Title: Clps – Colipase in Mus musculus

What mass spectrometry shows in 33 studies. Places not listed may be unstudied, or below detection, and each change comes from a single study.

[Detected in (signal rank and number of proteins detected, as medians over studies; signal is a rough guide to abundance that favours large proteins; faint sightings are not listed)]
pancreas; no. 43 of 4800 (4 studies, 28 to 520)
feces (Mus musculus with microbial community); no. 9 of 170 (1 study)
cecal contents (microbial community with Mus musculus); no. 43 of 1800 (1 study)
feces (microbial community with Mus musculus); no. 24 of 530 (2 studies, 23 to 25)
intestinal crypts; no. 170 of 4100 (1 study)
pancreatic epithelial cells; no. 200 of 5400 (1 study)
gastric epithelial cells; no. 570 of 4400 (1 study)
pancreatic islets; no. 790 of 5700 (4 studies, 640 to 4400)
intestine; no. 830 of 6000 (4 studies, 140 to 2000)
feces; no. 400 of 990 (1 study)
intestinal organoids; no. 1000 of 4400 (2 studies, 690 to 1300)
urine; no. 710 of 2000 (1 study)
jejunum; no. 1900 of 5400 (3 studies, 320 to 2400)
cecum; no. 1900 of 4200 (1 study)
Paneth cells (Mus musculus with Salmonella enterica); no. 2100 of 4600 (1 study)
Paneth cells; no. 2200 of 4600 (1 study)
small intestine; no. 3600 of 6900 (1 study)
liver; no. 6900 of 11000 (1 study)

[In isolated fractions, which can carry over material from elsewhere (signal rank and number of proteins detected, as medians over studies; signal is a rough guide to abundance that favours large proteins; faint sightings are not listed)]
pancreas, peptide fraction (molecular weight cut-off filtrate); no. 23 of 510 (1 study)
feces, extracellular proteins (Mus musculus with microbial community); no. 60 of 370 (1 study)
pancreas, soluble fraction; no. 470 of 4000 (1 study)

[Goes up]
2'-fucosyllactose supplementation vs none, both on a high-fat diet — faeces of mice — 4.2× (n=9)
differentiated enterocyte-like state (Wnt inhibition with IWP-2) vs crypt-like state (Wnt stimulation with CHIR99021) — mini-gut organoids grown from mouse Lgr5+ intestinal stem cells in Matrigel — 2× (n=3)
differentiated (Wnt inhibition, IWP-2) vs crypt-like (Wnt stimulation, CHIR99021) — mini-gut organoids grown in Matrigel from mouse Lgr5+ intestinal stem cells — 2× (n=3)

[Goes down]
germ-free vs conventional microbiota — cecum of adult female C57BL/6J mice — 4× (n=7)
cerulein-induced acute pancreatitis vs sham — pancreas of mice — 1.7× (n=6)